# B2R5B6 (Histone H2A), Homo sapiens

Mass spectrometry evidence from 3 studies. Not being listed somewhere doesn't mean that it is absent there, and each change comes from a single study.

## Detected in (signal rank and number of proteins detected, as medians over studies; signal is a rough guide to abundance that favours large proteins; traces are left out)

  pancreas; #870 of 2600 (2 studies, 850 to 890)

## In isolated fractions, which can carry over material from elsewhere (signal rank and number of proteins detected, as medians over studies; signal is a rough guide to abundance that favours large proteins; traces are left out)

  naive pluripotent stem cells, chromatin; #730 of 5600 (1 study)

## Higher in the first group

  formalin-fixed paraffin-embedded pancreas tissue from people; pancreatoblastoma vs normal: 1.7x (n=9)